## Protein NUD1 (NUD1), Saccharomyces cerevisiae

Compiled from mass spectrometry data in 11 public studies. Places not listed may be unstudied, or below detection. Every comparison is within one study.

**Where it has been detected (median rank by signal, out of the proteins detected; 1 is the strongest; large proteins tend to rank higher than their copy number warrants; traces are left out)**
- cultured cells — rank 3200 of 4900 (2 studies, 2900 to 3600)

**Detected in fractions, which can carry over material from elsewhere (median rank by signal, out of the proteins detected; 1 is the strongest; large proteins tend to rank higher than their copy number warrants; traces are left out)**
- cultured cells, chromatin — rank 810 of 4600 (1 study)
- cultured cells, 6,000 g pellet — rank 1000 of 4000 (1 study)

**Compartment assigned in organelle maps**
- nuclear envelope — yeast cells

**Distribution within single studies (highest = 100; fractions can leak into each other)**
- fractions of cultured cells: 6,000 g pellet 100, 3,000 g pellet 43, 12,000 g pellet 27, 1,000 g pellet 22, down to 24,000 g pellet 1

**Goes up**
- nitrogen limitation (C/N 30) vs carbon limitation, in Saccharomyces cerevisiae chemostat cultures at dilution rate 0.2 per hour: 1.4x (n=2)
- nitrogen limitation (C/N 50) vs carbon limitation, in Saccharomyces cerevisiae chemostat cultures at dilution rate 0.2 per hour: 1.5x (n=2)
- oleate vs glucose as carbon source, in whole cells of Saccharomyces cerevisiae strain BY4741: 1.9x (n=4)

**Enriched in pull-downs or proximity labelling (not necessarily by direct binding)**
- GFP-Sgt1 pull-down vs GFP alone, after heat shock at 42 °C for 30 min, in anti-GFP pull-downs from Saccharomyces cerevisiae cells expressing GFP or GFP-Sgt1: 3.5x (n=4)

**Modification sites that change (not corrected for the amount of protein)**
- S140 phosphorylation (P32336): rim15 deletion vs wild type, both treated with rapamycin for 1 h, in Saccharomyces cerevisiae cells grown in synthetic dextrose complete medium: 3.1x lower (n=3)
- S140 phosphorylation (P32336): starvation vs exponential growth, in Saccharomyces cerevisiae BY4741 cells: 4.3x lower (n=2)
- S171 phosphorylation (P32336): nitrogen starvation vs exponential growth, wild type, in Saccharomyces cerevisiae wild-type cells grown in synthetic dextrose complete medium: 1.6x higher (n=6)
- S192 phosphorylation (P32336): starvation vs exponential growth, in Saccharomyces cerevisiae BY4741 cells: 1.7x lower (n=2)
- S352 phosphorylation (P32336): starvation vs exponential growth, in Saccharomyces cerevisiae BY4741 cells: 2.3x lower (n=2)
- S417 phosphorylation (P32336): 8 days of starvation vs exponential growth, both untreated, in Saccharomyces cerevisiae cells grown in SD medium: 4.7x higher (n=3)
- S417 phosphorylation (P32336): starvation vs exponential growth, in Saccharomyces cerevisiae BY4741 cells: 2.7x higher (n=2)
- S419 phosphorylation (P32336): 8 days of starvation vs exponential growth, both untreated, in Saccharomyces cerevisiae cells grown in SD medium: 7.4x higher (n=3)
- S88 phosphorylation (P32336): nitrogen starvation vs exponential growth, wild type, in Saccharomyces cerevisiae wild-type cells grown in synthetic dextrose complete medium: 1.6x higher (n=6)